Title: Putative amino acid ABC transporter, substrate-binding protein (LPU83_4095), Rhizobium favelukesii

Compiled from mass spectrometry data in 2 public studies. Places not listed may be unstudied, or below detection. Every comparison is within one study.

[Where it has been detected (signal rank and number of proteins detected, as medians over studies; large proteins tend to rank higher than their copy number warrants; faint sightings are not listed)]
- cultured cells | #300 of 3300 (1 study)

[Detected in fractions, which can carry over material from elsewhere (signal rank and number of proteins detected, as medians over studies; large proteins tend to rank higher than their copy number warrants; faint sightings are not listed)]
- cultured cells, culture medium | #14 of 1000 (1 study)
- cultured cells, cytosol | #140 of 1800 (1 study)